== 6-phosphogluconate dehydrogenase, decarboxylating (Pgd) in Mus musculus [Q9DCD0] (entries 1 to 296 of 593) ==

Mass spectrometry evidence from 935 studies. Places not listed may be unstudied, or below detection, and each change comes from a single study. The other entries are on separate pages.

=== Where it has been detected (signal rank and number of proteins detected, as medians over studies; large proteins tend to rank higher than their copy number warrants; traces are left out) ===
- bone marrow inflammatory monocytes  rank 17 of 6700 (1 study)
- AML cells  rank 26 of 5600 (1 study)
- cancer-associated fibroblasts  rank 27 of 5500 (1 study)
- lung neutrophils  rank 26 of 4000 (2 studies)
- preosteoclasts  rank 34 of 5600 (1 study)
- Hoxb8-derived neutrophils  rank 33 of 3900 (1 study)
- N9 microglia  rank 44 of 6300 (1 study)
- cultured microglia  rank 51 of 7000 (1 study)
- bone marrow neutrophils  rank 38 of 3700 (4 studies, 25 to 88)
- monocytic MDSCs  rank 28 of 1900 (1 study)
- leukemia stem cells  rank 52 of 6100 (2 studies, 21 to 82)
- IMG microglial cells  rank 66 of 7700 (2 studies, 20 to 110)
- blood myeloid cells  rank 60 of 6000 (1 study)
- alveolar macrophages  rank 52 of 4000 (1 study)
- Hoxb8-derived macrophages  rank 62 of 5100 (2 studies, 51 to 73)
- spinal cord macrophages  rank 80 of 8400 (1 study)
- bone marrow monocytes  rank 60 of 4100 (1 study)
- bone marrow-derived dendritic cells  rank 51 of 2900 (2 studies, 40 to 62)
- macrophages  rank 72 of 5500 (2 studies)
- gonadal white adipocytes  rank 91 of 7600 (1 study)
- RAW264.7 cells (Mus musculus with Streptococcus suis)  rank 56 of 2800 (1 study)
- gonadal adipose tissue  rank 85 of 6400 (1 study)
- bone marrow-derived dendritic cells (Mus musculus with Murine coronavirus)  rank 54 of 2600 (1 study)
- lineage-negative bone marrow cells  rank 71 of 4000 (1 study)
- bone marrow-derived macrophages  rank 70 of 3600 (13 studies, middle half 42 to 110)
- intestinal organoids  rank 90 of 4600 (3 studies, 78 to 94)
- bone marrow-derived macrophages (Mus musculus with Mycobacterium avium)  rank 62 of 2100 (1 study)
- forearm bone  rank 110 of 6400 (1 study)
- calvaria  rank 95 of 4600 (1 study)
- reprogrammed hepatocytes  rank 90 of 3800 (1 study)
- bone marrow  rank 75 of 2600 (5 studies, 62 to 220)
- skin fibroblasts  rank 110 of 5400 (1 study)
- C2C12 cells  rank 120 of 6100 (2 studies, 100 to 140)
- BMA3.1A7 cells  rank 120 of 5500 (1 study)
- osteoclasts  rank 92 of 3400 (1 study)
- distal colon  rank 120 of 6000 (1 study)
- subcutaneous white adipose tissue  rank 120 of 6100 (3 studies, 82 to 190)
- RAW264.7 cells  rank 100 of 3800 (6 studies, 42 to 270)
- proximal colon  rank 120 of 5900 (1 study)
- LM3 cells  rank 130 of 5800 (1 study)
- pelvis  rank 130 of 6100 (1 study)
- adipose tissue  rank 140 of 6500 (1 study)
- blood progenitor cells  rank 160 of 8300 (1 study)
- iKras PDAC cells  rank 120 of 5100 (1 study)
- peritoneal macrophages  rank 150 of 6800 (1 study)
- epididymal white adipose tissue  rank 130 of 4800 (5 studies, 98 to 270)
- Hoxb8 progenitor cells  rank 130 of 4800 (1 study)
- BV-2 cells  rank 150 of 6000 (5 studies, 43 to 240)
- pericytes  rank 130 of 5000 (1 study)
- B16-F10 cells  rank 170 of 7400 (1 study)
- EpH4 cells  rank 86 of 1800 (1 study)
- nucleus pulposus  rank 140 of 4300 (1 study)
- blood basophils  rank 130 of 3700 (1 study)
- cortical astrocytes  rank 140 of 3900 (2 studies, 100 to 180)
- MH22a cells  rank 180 of 6300 (1 study)
- tenocytes  rank 180 of 6200 (1 study)
- small intestine  rank 170 of 5200 (3 studies, 160 to 460)
- immortalized macrophages  rank 140 of 3400 (2 studies, 120 to 160)
- activated splenocytes  rank 170 of 5000 (1 study)
- MPC3 cells  rank 120 of 2500 (1 study)
- LLC cells  rank 180 of 5500 (1 study)
- B16 cells  rank 190 of 5600 (1 study)
- jejunum  rank 170 of 4500 (4 studies, 41 to 400)
- KPK cells  rank 150 of 3700 (1 study)
- intestinal epithelial cells  rank 220 of 7300 (1 study)
- brown adipose tissue  rank 160 of 3800 (12 studies, middle half 110 to 200)
- peripheral nerve  rank 140 of 2900 (1 study)
- cecum  rank 180 of 4200 (1 study)
- immortalized bone marrow-derived macrophages  rank 180 of 4400 (5 studies, 49 to 200)
- bone marrow myeloid cells  rank 47 of 300 (1 study)
- pluripotent stem cells  rank 230 of 7000 (1 study)
- synovial fluid  rank 120 of 2000 (1 study)
- subcutaneous adipose tissue  rank 220 of 6200 (2 studies, 110 to 330)
- spermatocytes  rank 240 of 7000 (1 study)
- peritoneal exudate cells  rank 200 of 4700 (1 study)
- NIH-3T3 cells  rank 180 of 4300 (9 studies, middle half 170 to 310)
- spermatogonia  rank 220 of 5900 (2 studies, 210 to 230)
- saliva  rank 150 of 2700 (1 study)
- visceral adipose tissue  rank 230 of 6300 (2 studies, 97 to 370)
- large intestine  rank 250 of 7300 (1 study)
- CT26 cells  rank 140 of 2100 (1 study)
- retinal progenitor cells  rank 210 of 4700 (1 study)
- kidney abscess (Mus musculus with Staphylococcus aureus)  rank 140 of 2100 (1 study)
- NCU10K cells  rank 190 of 3600 (1 study)
- MEF cells  rank 230 of 5100 (1 study)
- neocortex  rank 230 of 5100 (1 study)
- CLU177 cells  rank 210 of 4100 (1 study)
- colon  rank 190 of 3300 (12 studies, middle half 160 to 210)
- J774A.1 cells  rank 190 of 3200 (2 studies, 160 to 220)
- pancreatic cancer organoids  rank 240 of 5100 (1 study)
- testis  rank 230 of 4800 (10 studies, middle half 210 to 320)
- Pfa1 embryonic fibroblasts  rank 150 of 1900 (1 study)
- spleen  rank 260 of 6100 (13 studies, middle half 190 to 340)
- ileum  rank 140 of 1600 (3 studies, 120 to 480)
- alveolar type 2 cells  rank 210 of 3700 (1 study)
- granulosa cells  rank 200 of 3200 (1 study)
- hematopoietic progenitor cells  rank 280 of 6600 (1 study)
- myeloid-derived suppressor cells  rank 64 of 340 (1 study)
- gonadal white adipose tissue  rank 110 of 1000 (1 study)
- Ba/F3 cells  rank 250 of 4900 (3 studies, 180 to 260)
- splenic red pulp macrophages  rank 290 of 6400 (1 study)
- cytotoxic T cells  rank 300 of 6600 (5 studies, 280 to 530)
- thymus  rank 320 of 7800 (3 studies, 320 to 420)
- head  rank 280 of 5800 (1 study)
- colonic mucus  rank 140 of 1500 (1 study)
- anterior presomitic mesoderm  rank 320 of 7500 (1 study)
- activated B cells  rank 330 of 7800 (2 studies, 300 to 360)
- abscess interface (Mus musculus with Staphylococcus aureus)  rank 180 of 2200 (1 study)
- posterior presomitic mesoderm  rank 320 of 7400 (1 study)
- glomeruli  rank 370 of 9700 (1 study)
- lymph node T cells  rank 310 of 7000 (1 study)
- microglia  rank 280 of 5600 (10 studies, middle half 160 to 330)
- small cell lung cancer cells  rank 280 of 5700 (1 study)
- sciatic nerve  rank 280 of 5500 (6 studies, 150 to 640)
- femur  rank 230 of 3700 (2 studies, 140 to 320)
- cortical cultures  rank 240 of 4200 (1 study)
- colon epithelial cells  rank 260 of 4700 (5 studies, 190 to 610)
- calvarial osteoblasts  rank 260 of 4800 (1 study)
- cortical cultures (Mus musculus with Human alphaherpesvirus 1)  rank 240 of 4100 (1 study)
- marginal zone B cells  rank 270 of 4900 (1 study)
- gastruloids  rank 280 of 5000 (1 study)
- splenic marginal zone B cells  rank 280 of 4900 (1 study)
- stomach  rank 350 of 7700 (3 studies, 260 to 420)
- mast cells  rank 320 of 6600 (1 study)
- natural killer cells  rank 270 of 4600 (2 studies, 240 to 300)
- cardiac endothelial cells  rank 180 of 2100 (1 study)
- lung  rank 290 of 5000 (22 studies, middle half 180 to 430)
- kidney (Mus musculus with Mouse kidney parvovirus)  rank 190 of 2100 (1 study)
- somites  rank 360 of 7500 (1 study)
- neural retina  rank 330 of 6200 (2 studies, 300 to 360)
- ML-1 cells  rank 350 of 7000 (1 study)
- neuroblastoma tumor  rank 390 of 8200 (2 studies, 310 to 470)
- submandibular gland  rank 270 of 3900 (1 study)
- CGR8 cells  rank 340 of 6000 (1 study)
- intestine  rank 340 of 6000 (4 studies, 160 to 970)
- pancreatic cancer cells  rank 370 of 7100 (1 study)
- podocytes  rank 330 of 5500 (2 studies, 150 to 500)
- blastocyst  rank 290 of 4200 (5 studies, 260 to 620)
- spleen B cells  rank 340 of 5900 (2 studies, 320 to 360)
- AML12 cells  rank 280 of 4100 (3 studies, 250 to 350)
- Hoxb8-FL cells  rank 230 of 2600 (1 study)
- PMJ2-R cells  rank 87 of 370 (1 study)
- lung fibroblasts  rank 380 of 7100 (1 study)
- lung tumor-derived cells  rank 190 of 1800 (1 study)
- MutuDC cells  rank 360 of 6400 (1 study)
- Pfa1 cells  rank 290 of 4100 (1 study)
- gastric epithelial cells  rank 310 of 4400 (1 study)
- small intestine epithelium  rank 300 of 4200 (2 studies, 230 to 370)
- CD8+ T cells  rank 380 of 6500 (15 studies, middle half 320 to 440)
- liver sinusoidal endothelial cells  rank 380 of 6500 (1 study)
- lung adenocarcinoma cells  rank 350 of 5500 (1 study)
- T-cell blasts  rank 310 of 4100 (1 study)
- mammary tumor cells  rank 260 of 2800 (2 studies, 210 to 300)
- embryonic fibroblasts  rank 340 of 4800 (26 studies, middle half 270 to 440)
- Paneth cells  rank 330 of 4600 (1 study)
- T cells  rank 350 of 5100 (4 studies, 330 to 840)
- CD4+ T cells  rank 380 of 6100 (9 studies, middle half 380 to 440)
- lens  rank 270 of 3100 (2 studies, 220 to 330)
- cortico-hippocampal neurons  rank 300 of 3800 (1 study)
- sublingual gland  rank 310 of 3900 (1 study)
- C2C12 myoblasts  rank 210 of 1700 (1 study)
- Paneth cells (Mus musculus with Salmonella enterica)  rank 340 of 4600 (1 study)
- hepatocellular carcinoma tumor  rank 170 of 1100 (1 study)
- circle of Willis  rank 330 of 4000 (1 study)
- pulmonary artery smooth muscle cells  rank 240 of 2200 (1 study)
- midbrain  rank 380 of 5100 (1 study)
- paw skin  rank 440 of 6900 (2 studies, 420 to 470)
- lymph node fibroblastic reticular cells  rank 280 of 2800 (1 study)
- middle cerebral artery  rank 180 of 1100 (1 study)
- ileum (Mus musculus with Schistosoma mansoni)  rank 180 of 1100 (1 study)
- spleen T cells  rank 320 of 3300 (1 study)
- kidney glomerulus  rank 520 of 8800 (1 study)
- bronchoalveolar lavage fluid  rank 180 of 1100 (3 studies, 82 to 220)
- E0771 cells  rank 430 of 6000 (1 study)
- dorsal root ganglion  rank 500 of 7900 (3 studies, 480 to 570)
- colon enterocytes  rank 220 of 1500 (1 study)
- embryonic stem cells  rank 400 of 4900 (26 studies, middle half 290 to 550)
- B cells  rank 440 of 6000 (3 studies, 300 to 450)
- lens fiber cells  rank 280 of 2300 (1 study)
- colon absorptive progenitor cells  rank 230 of 1600 (1 study)
- neural progenitor cells  rank 390 of 4600 (2 studies, 380 to 400)
- Hepa 1-6 cells  rank 450 of 6100 (2 studies, 410 to 500)
- type II pneumocytes  rank 230 of 1600 (1 study)
- sperm  rank 380 of 4200 (3 studies, 300 to 480)
- spinal cord neural stem cells  rank 430 of 5400 (1 study)
- peritoneal mast cells  rank 400 of 4700 (1 study)
- prostate  rank 330 of 3100 (2 studies, 310 to 340)
- round spermatids  rank 470 of 6100 (2 studies, 410 to 530)
- 3T3-L1 adipocytes  rank 330 of 3000 (1 study)
- J774A.1 cells (Mus musculus with Mycobacterium smegmatis)  rank 120 of 430 (1 study)
- Th17 cells  rank 410 of 4600 (2 studies, 310 to 510)
- primary myoblasts  rank 430 of 5000 (2 studies, 420 to 440)
- bEnd.3 cells  rank 440 of 5300 (2 studies, 440 to 450)
- ventral tegmental area  rank 350 of 3200 (1 study)
- tendon  rank 330 of 3000 (2 studies, 320 to 340)
- ovary  rank 510 of 6900 (2 studies, 200 to 810)
- colon (Mus musculus with Citrobacter rodentium)  rank 420 of 4700 (1 study)
- TtT/GF cells  rank 270 of 2000 (1 study)
- tear fluid  rank 230 of 1300 (2 studies, 200 to 250)
- pre-B cells  rank 350 of 3000 (2 studies, 220 to 470)
- kidney  rank 440 of 4800 (28 studies, middle half 360 to 590)
- cortical projection neurons  rank 240 of 1400 (1 study)
- back skin dermis  rank 280 of 1900 (1 study)
- small mesenteric artery  rank 210 of 1100 (1 study)
- fetal liver HSPCs  rank 400 of 3800 (1 study)
- neural stem cells  rank 380 of 3600 (4 studies, 170 to 560)
- lung tumor  rank 460 of 5000 (2 studies, 270 to 640)
- naive CD8+ T cells  rank 450 of 4700 (2 studies, 440 to 460)
- Th2 cells  rank 560 of 7200 (2 studies, 180 to 930)
- pancreatic epithelial cells  rank 480 of 5400 (1 study)
- colon crypt stem cells  rank 270 of 1600 (1 study)
- cornea  rank 210 of 1000 (2 studies, 150 to 270)
- fibroblasts  rank 540 of 6400 (2 studies, 340 to 740)
- embryonic cerebral cortex  rank 530 of 6200 (2 studies, 460 to 610)
- cochlea  rank 240 of 1300 (1 study)
- NSC-34 cells  rank 550 of 6300 (1 study)
- forepaw  rank 400 of 3500 (1 study)
- suprachiasmatic nucleus  rank 270 of 1500 (1 study)
- ear dermis  rank 310 of 2000 (1 study)
- back skin  rank 420 of 3600 (1 study)
- naive CD4+ T cells  rank 410 of 3500 (4 studies, 260 to 560)
- diaphragm  rank 560 of 6100 (1 study)
- tail tendon  rank 340 of 2300 (1 study)
- splenic CD4+ T cells  rank 300 of 1700 (1 study)
- cardiac outflow tract  rank 580 of 6200 (1 study)
- retina  rank 410 of 3000 (16 studies, middle half 290 to 500)
- liver endothelial cells  rank 480 of 4100 (1 study)
- preMegE bone marrow progenitors  rank 490 of 4200 (1 study)
- spinal cord stem cell cultures  rank 530 of 4900 (1 study)
- preCFU-E bone marrow progenitors  rank 500 of 4400 (1 study)
- muscle stem cells  rank 580 of 5900 (2 studies, 410 to 740)
- cone photoreceptors  rank 250 of 1100 (1 study)
- Neuro-2a cells  rank 550 of 5200 (4 studies, 230 to 830)
- embryo head  rank 650 of 7400 (1 study)
- γδT17 cells  rank 600 of 6100 (1 study)
- colon tuft cells  rank 220 of 830 (1 study)
- rod photoreceptors  rank 250 of 1100 (1 study)
- muscle-tendon junction  rank 450 of 3400 (1 study)
- bone marrow pro/pre-B cells  rank 500 of 4200 (1 study)
- urinary catheter (Mus musculus with Enterococcus faecalis)  rank 90 of 140 (1 study)
- lacrimal gland  rank 300 of 1500 (1 study)
- pancreas  rank 540 of 4800 (4 studies, 400 to 800)
- feces (microbial community with Mus musculus)  rank 220 of 750 (1 study)
- Y1 cells  rank 460 of 3400 (1 study)
- cortical GFP-negative cells  rank 500 of 3900 (2 studies, 390 to 610)
- hepatoma cells  rank 750 of 8600 (1 study)
- colon secretory progenitor cells  rank 270 of 1100 (1 study)
- reticulocytes  rank 360 of 2000 (1 study)
- primary neurons  rank 580 of 5000 (2 studies, 460 to 710)
- C2C12 myotubes  rank 500 of 3700 (4 studies, 260 to 980)
- embryo  rank 610 of 5400 (2 studies, 260 to 970)
- pancreatic islets  rank 630 of 5700 (6 studies, 310 to 1100)
- activated CD4+ T cells  rank 570 of 4600 (2 studies, 460 to 680)
- activated T cells  rank 400 of 2300 (1 study)
- morula  rank 420 of 2400 (4 studies, 390 to 640)
- thoracic aorta  rank 570 of 4400 (2 studies, 540 to 600)
- extensor digitorum longus muscle  rank 500 of 3400 (2 studies, 390 to 610)
- cortical neurons  rank 600 of 4900 (9 studies, middle half 540 to 740)
- glomerulus  rank 570 of 4200 (5 studies, 380 to 1400)
- rectus femoris muscle  rank 450 of 2700 (1 study)
- skin  rank 450 of 2600 (4 studies, 250 to 520)
- mIMCD-3 cells  rank 630 of 5100 (2 studies, 530 to 740)
- spinal cord  rank 510 of 3300 (6 studies, 300 to 840)
- GT1-7 cells  rank 550 of 3700 (1 study)
- forebrain  rank 620 of 4700 (2 studies, 440 to 800)
- kidney cortex  rank 390 of 1800 (1 study)
- hematopoietic stem cells  rank 370 of 1500 (3 studies, 300 to 470)
- liver  rank 640 of 4500 (93 studies, middle half 480 to 780)
- right atrium  rank 700 of 5500 (2 studies, 590 to 820)
- hippocampal neurons  rank 810 of 7300 (2 studies, 580 to 1100)
- astrocytes  rank 790 of 6800 (2 studies, 450 to 1100)
- colon epithelium (Mus musculus with Citrobacter rodentium)  rank 770 of 6300 (1 study)
- cortical thymic epithelial cells  rank 530 of 2900 (1 study)
- aorta  rank 510 of 2800 (6 studies, 270 to 620)
- trachea  rank 350 of 1300 (1 study)
- thalamus  rank 710 of 5200 (2 studies, 630 to 790)
- cornea (Mus musculus with Homo sapiens)  rank 290 of 830 (1 study)
- muscle satellite cells  rank 520 of 2700 (1 study)
- RIL-175 cells  rank 440 of 1900 (1 study)
- hypothalamus  rank 640 of 3900 (9 studies, middle half 600 to 690)
- late 2-cell embryo  rank 750 of 5200 (2 studies, 740 to 750)
- bone marrow stromal cells  rank 290 of 800 (1 study)
- inhibitory forebrain neurons  rank 640 of 3800 (1 study)
- left atrium  rank 760 of 5300 (2 studies, 670 to 850)
- prefrontal cortex  rank 780 of 5600 (4 studies, 610 to 850)
- soleus muscle  rank 620 of 3500 (8 studies, middle half 420 to 940)
- cortical neurons (Mus musculus with West Nile virus)  rank 740 of 4800 (1 study)
- muscle  rank 630 of 3500 (2 studies, 440 to 820)
- ascites  rank 410 of 1500 (2 studies, 390 to 430)
- brain endothelial cells  rank 650 of 3700 (6 studies, 320 to 1100)
- primary hepatocytes  rank 760 of 4900 (2 studies, 290 to 1200)
- 8-cell embryo  rank 470 of 1900 (4 studies, 360 to 510)
- kidney tubules  rank 850 of 6100 (2 studies, 830 to 870)
- mesangial cells  rank 650 of 3500 (1 study)
- flexor digitorum brevis muscle  rank 460 of 1700 (1 study)
- hippocampal slice culture  rank 480 of 1800 (1 study)